Title: NCOA5 – Nuclear receptor coactivator 5 in Homo sapiens (entries 1 to 255 of 765)

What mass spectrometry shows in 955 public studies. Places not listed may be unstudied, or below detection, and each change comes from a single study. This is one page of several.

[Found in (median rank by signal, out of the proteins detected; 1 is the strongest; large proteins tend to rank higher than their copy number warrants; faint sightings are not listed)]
pheochromocytoma cells [no. 96 of 3600 (1 study)]
CHME3 cells [no. 320 of 3800 (1 study)]
Flp-In T-REx 293 cells [no. 540 of 8300 (1 study)]
OV231 cells [no. 720 of 7200 (1 study)]
neurons [no. 660 of 5800 (1 study)]
double-positive cells [no. 670 of 5800 (1 study)]
brain microvascular endothelial cells [no. 630 of 4900 (5 studies, 530 to 2600)]
MFM223 and MDA-MB-231 cells [no. 780 of 6900 (1 study)]
iPSC-derived dopaminergic neurons [no. 930 of 8800 (1 study)]
C-28/I2 cells [no. 620 of 3800 (1 study)]
PEO1 cells [no. 810 of 6300 (1 study)]
cortical plate [no. 530 of 2600 (1 study)]
medulloblastoma tumor [no. 960 of 8300 (1 study)]
embryoid bodies [no. 920 of 7200 (1 study)]
BJ-5ta cells [no. 880 of 6400 (1 study)]
patient-derived glioblastoma cells [no. 700 of 4100 (1 study)]
1321N1 cells [no. 1200 of 11000 (1 study)]
KYSE-270 cells [no. 1100 of 8300 (1 study)]
pancreatic neuroendocrine neoplasm [no. 1000 of 7000 (1 study)]
medulloblastoma [no. 1100 of 7700 (2 studies, 930 to 1200)]
iPSC-derived neural cells [no. 1100 of 8300 (1 study)]
TT cells [no. 1100 of 8100 (1 study)]
hematopoietic stem cells [no. 750 of 3500 (1 study)]
telencephalic organoids [no. 1000 of 5900 (1 study)]
293T cells (Homo sapiens with Severe acute respiratory syndrome coronavirus 2) [no. 1200 of 7600 (1 study)]
RH36 cells [no. 880 of 4300 (1 study)]
CHP-212 cells [no. 590 of 1900 (1 study)]
prostate cancer cells [no. 1200 of 8400 (2 studies, 800 to 1700)]
acute myeloid leukemia cells [no. 910 of 4300 (1 study)]
CD4+ T cells [no. 1200 of 7700 (2 studies, 760 to 1700)]
SF188 cells [no. 750 of 2800 (1 study)]
pancreas [no. 1100 of 6200 (3 studies, 930 to 2200)]
Burkitt lymphoma tumor [no. 1000 of 4900 (1 study)]
HSC-6 cells [no. 820 of 3200 (1 study)]
neural stem cells [no. 1400 of 8400 (2 studies, 1100 to 1600)]
Huh7 cells (Homo sapiens with Severe acute respiratory syndrome coronavirus 2) [no. 1100 of 5900 (2 studies, 890 to 1400)]
SU.86.86 cells [no. 1300 of 7900 (1 study)]
neural progenitor cells [no. 1200 of 6500 (4 studies, 650 to 1400)]
BT-20 cells [no. 1400 of 8100 (1 study)]
ventricular zone [no. 770 of 2600 (1 study)]
COR-L24 cells [no. 1400 of 8500 (1 study)]
LS180 cells [no. 1600 of 11000 (1 study)]
RD cells (Homo sapiens with Enterovirus A71) [no. 790 of 2600 (1 study)]
OPM-2 cells [no. 1400 of 8100 (1 study)]
LP-1 cells [no. 1400 of 8100 (1 study)]
VCaP cells [no. 1200 of 6300 (2 studies, 1000 to 1500)]
iPSC-derived cardioids [no. 1100 of 4600 (1 study)]
lung adenocarcinoma cells [no. 1300 of 7100 (2 studies, 470 to 2200)]
SW480 cells [no. 1300 of 6700 (8 studies, middle half 1200 to 1500)]
urothelial tumoroids [no. 1000 of 3800 (1 study)]
NCI-H929 cells [no. 1500 of 8500 (1 study)]
451Lu cells [no. 1000 of 4000 (1 study)]
HK-2 cells [no. 1100 of 4600 (2 studies, 940 to 1300)]
colorectal adenoma [no. 1200 of 5200 (2 studies, 330 to 2000)]
BT-549 cells [no. 1300 of 5900 (4 studies, 830 to 1800)]
HK-2 cells (Homo sapiens with Severe acute respiratory syndrome coronavirus 2) [no. 1100 of 4300 (1 study)]
RCC4 cells [no. 1300 of 6300 (1 study)]
KARPAS-45 cells [no. 980 of 3400 (1 study)]
peripheral blood AML blasts [no. 1300 of 5500 (1 study)]
JHOC-5 cells [no. 1400 of 6900 (2 studies, 1300 to 1600)]
imBMEP-A cells [no. 1000 of 3500 (1 study)]
proximal tubular epithelial cells [no. 1400 of 6400 (1 study)]
dentate gyrus [no. 1200 of 4900 (1 study)]
skin tumor [no. 1400 of 6500 (1 study)]
SEM cells [no. 1600 of 8100 (1 study)]
iPSC-derived podocytes [no. 1000 of 3400 (1 study)]
EA.hy926 cells [no. 1600 of 7900 (2 studies)]
MD55A3 cells [no. 1600 of 7700 (1 study)]
Huh7 cells (Homo sapiens with SARS coronavirus) [no. 1400 of 6500 (1 study)]
heart [no. 1100 of 3600 (2 studies, 700 to 1500)]
OCI-Ly1 cells [no. 1600 of 7900 (1 study)]
CD4+ CAR-T cells [no. 1300 of 5100 (1 study)]
lentoid bodies [no. 1700 of 8700 (1 study)]
1411H cells [no. 850 of 2100 (1 study)]
JJN-3 cells [no. 1700 of 8400 (1 study)]
MDA-MB-435 cells [no. 840 of 2000 (1 study)]
WaGa cells (Homo sapiens with Merkel cell polyomavirus) [no. 1200 of 4200 (1 study)]
head and neck squamous cell carcinoma tumor [no. 1800 of 9200 (1 study)]
induced neurons [no. 1500 of 6700 (4 studies, 360 to 2000)]
pancreatic duct-like organoids [no. 1400 of 5200 (2 studies, 1100 to 1600)]
D283 Med cells [no. 1800 of 9600 (1 study)]
U1 cells (Homo sapiens with Human immunodeficiency virus 1) [no. 1500 of 6400 (1 study)]
Huh7 cells [no. 1600 of 7200 (11 studies, middle half 1400 to 2100)]
fibroblasts [no. 1600 of 6800 (5 studies, 150 to 3400)]
MOLT-4 cells [no. 1400 of 5600 (2 studies, 810 to 2000)]
T-REx-293 cells [no. 1600 of 7100 (2 studies)]
RD cells [no. 1700 of 7700 (2 studies, 980 to 2400)]
testis [no. 1200 of 3900 (2 studies)]
293T cells [no. 1400 of 5400 (2 studies, 1100 to 1700)]
OVCAR-8 cells [no. 1500 of 6000 (3 studies, 1300 to 3800)]
SK-N-BE(2) cells (Homo sapiens with Human alphaherpesvirus 3) [no. 1400 of 5600 (1 study)]
CD34+ hematopoietic stem/progenitor cells [no. 1600 of 7000 (1 study)]
diffuse intrinsic pontine glioma cells [no. 990 of 2600 (1 study)]
Mast97 cells [no. 1800 of 8700 (1 study)]
small airway [no. 1000 of 2600 (1 study)]
pancreatic cancer cells [no. 1500 of 6300 (3 studies, 1200 to 2500)]
metastatic tumor [no. 900 of 2100 (1 study)]
N/TERT-1 keratinocytes [no. 1600 of 6900 (1 study)]
T2 cells [no. 1400 of 4700 (1 study)]
iPSC-derived neurons [no. 1600 of 6600 (5 studies, 960 to 3600)]
naive pluripotent stem cells [no. 1300 of 4300 (1 study)]
Calu-3 cells [no. 1700 of 7400 (2 studies)]
SK-N-SH cells [no. 1100 of 3300 (1 study)]
HSMM-C3 cells [no. 1300 of 4100 (1 study)]
T-ALL cells [no. 1400 of 4800 (2 studies, 730 to 2000)]
urothelial tumor cells [no. 1200 of 3700 (1 study)]
SH-SY5Y cells [no. 1700 of 7500 (12 studies, middle half 1500 to 2700)]
MAST109 cells [no. 1900 of 8700 (1 study)]
NCI-H660 cells [no. 1900 of 9500 (1 study)]
HPB-ALL cells [no. 1100 of 3200 (1 study)]
KM12C cells [no. 1700 of 6800 (1 study)]
OMM2.3 cells [no. 1200 of 3300 (1 study)]
LS1034 cells [no. 1800 of 7900 (1 study)]
KM12 cells [no. 1500 of 5500 (2 studies, 1200 to 1800)]
aortic endothelial cells [no. 1900 of 8600 (1 study)]
KMS-34 cells [no. 1400 of 4700 (1 study)]
PSN1 cells [no. 1900 of 8900 (1 study)]
AC16 cells (Homo sapiens with Severe acute respiratory syndrome coronavirus 2) [no. 1400 of 4400 (1 study)]
embryonic stem cells [no. 1700 of 7100 (6 studies, 970 to 3200)]
neural stem cell spheroids [no. 1100 of 2600 (1 study)]
CCRF-CEM cells [no. 1200 of 3600 (1 study)]
LUHMES cells [no. 1400 of 4700 (2 studies, 1200 to 1600)]
SK-MEL-2 cells [no. 1700 of 6600 (1 study)]
BLM cells [no. 1800 of 7700 (1 study)]
MelJuSo cells [no. 1500 of 5000 (2 studies, 1400 to 1600)]
NIH:OVCAR-3 cells [no. 1500 of 4900 (1 study)]
TEX cells [no. 1700 of 6800 (1 study)]
pluripotent stem cell-derived neurons [no. 1300 of 4100 (1 study)]
breast tumor [no. 1400 of 4400 (6 studies, 1100 to 2200)]
bone marrow plasma cells [no. 1500 of 4900 (2 studies, 960 to 2000)]
ES-2 cells [no. 1500 of 4800 (1 study)]
A375 cells [no. 1600 of 6000 (13 studies, middle half 1300 to 1900)]
epithelium overlying fibroblastic foci [no. 1100 of 2500 (1 study)]
foreskin fibroblasts [no. 1800 of 7200 (1 study)]
astrocytes [no. 1400 of 4000 (2 studies, 250 to 2500)]
Merkel cell carcinoma xenograft tumor (Homo sapiens with Mus musculus) [no. 2200 of 11000 (1 study)]
intestine [no. 1100 of 2600 (1 study)]
SK-N-SH cells (Homo sapiens with Japanese encephalitis virus) [no. 1200 of 3200 (1 study)]
lung endothelial cells [no. 2000 of 8500 (1 study)]
SW620 cells [no. 1800 of 6700 (4 studies, 1400 to 2800)]
tumor [no. 1700 of 6200 (1 study)]
JeKo-1 cells [no. 1600 of 5500 (1 study)]
brain endothelial cells [no. 2000 of 8500 (1 study)]
AML blasts [no. 1600 of 5800 (2 studies, 1600 to 1700)]
hESC-derived organoids [no. 1800 of 7200 (1 study)]
KM12SM cells [no. 1800 of 6700 (1 study)]
SK-N-SH cells (Homo sapiens with West Nile virus) [no. 1200 of 3200 (1 study)]
induced pluripotent stem cells [no. 1900 of 7800 (13 studies, middle half 1600 to 2300)]
cardiac endothelial cells [no. 2000 of 8400 (1 study)]
SK-MEL-147 cells [no. 1900 of 8000 (1 study)]
OCI-AML3 cells [no. 1400 of 4300 (3 studies, 1200 to 2100)]
spleen [no. 1200 of 3200 (1 study)]
A2780 cells [no. 1900 of 7300 (3 studies, 1500 to 3500)]
granulosa cells [no. 1700 of 5700 (1 study)]
HL-60 cells [no. 1600 of 5500 (4 studies, 210 to 2700)]
DAOY cells [no. 1700 of 5900 (2 studies, 650 to 2700)]
Huh7 cells (Homo sapiens with MERS coronavirus) [no. 1800 of 6900 (1 study)]
prostate cancer organoids [no. 1900 of 7100 (1 study)]
kidney endothelial cells [no. 2000 of 8500 (1 study)]
trophectoderm-like cells [no. 2000 of 8600 (1 study)]
ALL-SIL cells [no. 1300 of 3300 (1 study)]
LPS141 cells [no. 1800 of 6600 (1 study)]
NCI-H1568 cells [no. 1900 of 7200 (1 study)]
HepG2 cells [no. 1800 of 6200 (19 studies, middle half 1500 to 2400)]
Flp-In 293 cells [no. 2000 of 7700 (1 study)]
AML cells [no. 1700 of 5800 (4 studies, 1400 to 2100)]
chronic lymphocytic leukemia cells [no. 1400 of 3800 (3 studies, 1100 to 1500)]
TIG-3 cells [no. 1800 of 6700 (1 study)]
SNU-C5 cells (Homo sapiens with Escherichia coli) [no. 2200 of 9100 (1 study)]
SeAx cells [no. 1300 of 3500 (1 study)]
Jurkat cells [no. 1700 of 5900 (18 studies, middle half 1500 to 2400)]
thymus [no. 1200 of 3100 (1 study)]
Kasumi-1 cells [no. 1500 of 4500 (3 studies, 1400 to 2400)]
OE33 cells [no. 1500 of 4600 (2 studies, 1200 to 1900)]
Ishikawa cells [no. 1700 of 5400 (2 studies, 1200 to 2100)]
kidney tubules [no. 1600 of 5000 (1 study)]
liver endothelial cells [no. 2100 of 8400 (1 study)]
MDA-MB-231-LM2 cells [no. 1700 of 5600 (1 study)]
LOUCY cells [no. 1400 of 3600 (1 study)]
BE(2)-C cells [no. 1700 of 5400 (2 studies, 1600 to 1700)]
H4 cells [no. 1600 of 5100 (1 study)]
SUP-T1 cells [no. 1200 of 2700 (2 studies)]
IGROV1 cells [no. 1700 of 5200 (1 study)]
P12-ICHIKAWA cells [no. 1300 of 3300 (1 study)]
colorectal cancer organoids [no. 1800 of 6200 (3 studies, 1500 to 2500)]
SIG-M5 cells [no. 1800 of 5800 (1 study)]
NCI-H23 cells [no. 1800 of 6100 (2 studies, 1500 to 2100)]
teratoma [no. 1400 of 3400 (1 study)]
U-87 MG cells [no. 2000 of 7400 (3 studies, 1800 to 2300)]
H9 embryonic stem cells [no. 1600 of 4600 (1 study)]
THP-1 cells [no. 1600 of 4800 (17 studies, middle half 1400 to 1900)]
HEK293 cells [no. 1900 of 6400 (41 studies, middle half 1400 to 2300)]
T47D cells [no. 1800 of 5700 (4 studies, 1200 to 2100)]
OVSAHO cells [no. 1700 of 5000 (1 study)]
HUVEC-CS cells [no. 1800 of 5900 (1 study)]
SK-N-SH cells (Homo sapiens with Severe acute respiratory syndrome coronavirus 2) [no. 1600 of 4600 (1 study)]
U251 cells [no. 1900 of 6600 (2 studies, 1500 to 2400)]
HEK293T cells [no. 1800 of 5700 (37 studies, middle half 1300 to 2100)]
honeycomb cyst airway [no. 1400 of 3500 (1 study)]
OVCAR-3 cells [no. 2200 of 8700 (2 studies, 850 to 3600)]
SK-N-BE(2)-C cells [no. 1600 of 4700 (1 study)]
A375R cells [no. 1800 of 5600 (1 study)]
KURAMOCHI cells [no. 1700 of 5100 (1 study)]
endothelial colony forming cells [no. 2200 of 8300 (1 study)]
SK-MEL-28 cells [no. 2500 of 11000 (1 study)]
SNU-C5 cells [no. 2100 of 8000 (1 study)]
U937 cells [no. 1800 of 5800 (5 studies, 1600 to 2300)]
NBL-S cells [no. 1500 of 3900 (1 study)]
A549 cells (Homo sapiens with Human adenovirus C serotype 5) [no. 1800 of 5600 (1 study)]
T24 cells [no. 1600 of 4400 (4 studies, 1200 to 2600)]
valve interstitial cells [no. 2100 of 7600 (1 study)]
SCC-25 cells [no. 1400 of 3300 (1 study)]
Ewing sarcoma cells [no. 2100 of 7300 (1 study)]
metastatic pancreatic ductal adenocarcinoma tumor [no. 2000 of 7000 (1 study)]
RS4;11 cells [no. 1900 of 5800 (1 study)]
cortical organoids [no. 1700 of 4900 (4 studies, 1600 to 2600)]
mammary xenograft tumor (Homo sapiens with Mus musculus) [no. 2200 of 8100 (1 study)]
OV81.2 cells [no. 2100 of 7200 (1 study)]
HMy2.C1R cells [no. 2100 of 7700 (1 study)]
LNCaP AI cells [no. 2000 of 6700 (1 study)]
HT-29 cells [no. 2100 of 7100 (6 studies, 1300 to 3200)]
MO3.13 cells [no. 1100 of 2000 (3 studies, 580 to 1300)]
HMC3 cells [no. 2200 of 8100 (2 studies, 1500 to 2900)]
HSB-2 cells [no. 1400 of 3300 (1 study)]
RPMI-8226 cells [no. 1900 of 6200 (2 studies, 1300 to 2600)]
IMR-90 cells [no. 2100 of 7500 (1 study)]
peripheral blood leukemia cells [no. 1800 of 5600 (3 studies, 1300 to 1800)]
blastocyst [no. 1900 of 5800 (1 study)]
HEK293 Flp-In cells [no. 2300 of 8400 (1 study)]
blood outgrowth endothelial cells [no. 2200 of 8300 (1 study)]
KBM-7 cells [no. 2100 of 7500 (1 study)]
EBC-1 cells [no. 1700 of 5000 (2 studies, 1600 to 1800)]
CD34+ bone marrow cells [no. 1600 of 4100 (1 study)]
A-498 cells [no. 2100 of 7400 (1 study)]
NCI-H1975 cells [no. 1800 of 5500 (2 studies, 1500 to 2200)]
iPSC-derived cardiomyocytes [no. 1900 of 6100 (6 studies, 1600 to 3300)]
SD-1 cells [no. 1900 of 5700 (1 study)]
SK-OV-3 cells [no. 1700 of 4800 (3 studies, 1100 to 2400)]
NCM460 cells [no. 910 of 1300 (1 study)]
cervical squamous cell carcinoma cells [no. 2000 of 6300 (1 study)]
alveoli [no. 930 of 1400 (1 study)]
NCI-H838 cells [no. 1400 of 3100 (1 study)]
pancreatic islets [no. 1900 of 5800 (2 studies, 1800 to 2000)]
iPSC-derived endothelial cells [no. 2100 of 6700 (1 study)]
HAP1 cells [no. 2100 of 7000 (12 studies, middle half 2000 to 2600)]
frontal lobe [no. 1400 of 3000 (1 study)]
Caco-2 cells (Homo sapiens with Severe acute respiratory syndrome coronavirus 2) [no. 1800 of 5100 (4 studies, 1700 to 3000)]
mobilized peripheral blood CD34+ cells [no. 2300 of 8300 (1 study)]
PEER cells [no. 1500 of 3400 (1 study)]
iPSC-derived cortical neurons [no. 1900 of 5500 (2 studies, 1500 to 2200)]
iPSC-derived neuronal cells [no. 2200 of 7600 (1 study)]
kidney organoids [no. 1600 of 3800 (2 studies, 1000 to 2100)]
coronary artery endothelial cells [no. 1700 of 4700 (3 studies, 1600 to 2000)]
neuroblastoma cells [no. 1600 of 3800 (1 study)]
QBI-293 cells [no. 2100 of 7000 (1 study)]